Title: Nipped-B, Nipped-B protein, Drosophila melanogaster

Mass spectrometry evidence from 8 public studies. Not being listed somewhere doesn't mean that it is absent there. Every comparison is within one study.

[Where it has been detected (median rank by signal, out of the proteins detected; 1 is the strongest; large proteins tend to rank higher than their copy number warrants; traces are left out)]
  S2R+ cells; no. 780 of 4200 (1 study)
  preblastoderm embryo extract; no. 1200 of 2500 (1 study)
  prepupa; no. 3000 of 6900 (1 study)
  larva; no. 2800 of 5000 (1 study)
  whole body; no. 2700 of 4400 (2 studies, 790 to 4600)
  head; no. 3600 of 5800 (2 studies, 3300 to 4000)

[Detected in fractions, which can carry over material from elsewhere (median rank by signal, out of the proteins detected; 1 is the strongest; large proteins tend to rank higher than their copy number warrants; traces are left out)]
  S2 cells, lipid droplets; no. 540 of 4100 (1 study)
  embryo, nucleus; no. 640 of 3600 (1 study)